== Abcc6 (ATP-binding cassette sub-family C member 6), Mus musculus ==

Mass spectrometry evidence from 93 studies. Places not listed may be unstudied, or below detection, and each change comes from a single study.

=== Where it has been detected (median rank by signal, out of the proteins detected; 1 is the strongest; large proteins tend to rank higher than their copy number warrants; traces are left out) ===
* fetal liver HSPCs  rank 1100 of 3800 (1 study)
* hepatocytes  rank 1500 of 6600 (3 studies, 1500 to 1600)
* liver  rank 1400 of 4900 (82 studies, middle half 1000 to 1800)
* primary hepatocytes  rank 2000 of 4900 (2 studies, 1800 to 2300)
* brain  rank 4400 of 8300 (2 studies, 3300 to 5600)
* kidney  rank 4000 of 6600 (6 studies, 1800 to 5100)
* kidney tubules  rank 4400 of 6600 (1 study)

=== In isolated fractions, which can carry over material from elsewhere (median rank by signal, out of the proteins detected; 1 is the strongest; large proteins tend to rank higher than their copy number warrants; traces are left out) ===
* liver, cytoplasm  rank 940 of 6600 (1 study)
* liver, extracellular matrix  rank 730 of 2800 (1 study)
* liver, membranes  rank 700 of 2400 (1 study)
* liver, nuclear extract  rank 1400 of 6500 (1 study)

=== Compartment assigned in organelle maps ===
* plasma membrane  liver

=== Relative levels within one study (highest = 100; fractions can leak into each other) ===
* liver 100, kidney 22, brain 15
* liver 100, kidney 25, brain 19
* liver 100, kidney 34

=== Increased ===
* kidney of C57BL/6J mice; 4 weeks vs 1 week of age: 3.1x (n=10)
* liver of male C57BL/6 mice; NPLC0393 vs no NPLC0393, both with CCl4: 1.4x (n=3)
* cytoplasmic fraction of livers from 3-month-old C57BL/6 mice; p62 S351A knock-in vs p62 wild type, both with hepatocyte Atg7 knockout: 1.8x
* cytoplasmic fraction of livers from 3-month-old C57BL/6 mice; p62 T352A knock-in vs p62 wild type, both with hepatocyte Atg7 knockout: 3.2x

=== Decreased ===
* EpCAM+ colonic epithelial cells sorted from distal colon of C57BL/6 mice; wild-type C. rodentium-attached cells (6 dpi) vs uninfected: 3x (n=3)
* EpCAM+ colonic epithelial cells sorted from distal colon of C57BL/6 mice; CRM12 C. rodentium-attached cells (6 dpi) vs uninfected: 2.2x (n=3)
* liver of male C57BL/6 mice; CCl4 vs olive oil control: 1.4x (n=3)
* livers of adult female mice after 24 h fasting; hepatocyte Tsc1 knockout with RagA GTP vs wild type: 1.8x (n=4)
* liver of mice; liver-specific Lonp1 knockout vs wild type: 2.3x (n=3)
* cytoplasmic fraction of livers from 3-month-old C57BL/6 mice; hepatocyte-specific Atg7 knockout vs control: 3.8x
* cytoplasmic fraction of livers from 3-month-old C57BL/6 mice; hepatocyte Atg7 knockout with p62 S351A vs control: 2.1x

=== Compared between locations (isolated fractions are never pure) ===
* Mus musculus; kidney vs brain: 1.5x higher (n=2)
* Mus musculus nuclear extract; kidney vs liver, ZT4: 10x lower (n=3)
* Mus musculus nuclear extract; kidney vs liver, ZT7: 22x lower (n=3)
* Mus musculus; liver vs brain: 6.7x higher (n=2)
* Mus musculus; liver vs brain: 5.2x higher (n=2)

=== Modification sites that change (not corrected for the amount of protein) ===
* S490 phosphorylation (Q9R1S7): liver of mice; long-acting glucagon analogue vs vehicle, chow diet: 4.6x higher (n=4)
* S490 phosphorylation (Q9R1S7): liver of mice; long-acting glucagon analogue vs vehicle, wild type on high-fat diet: 3.5x higher (n=4)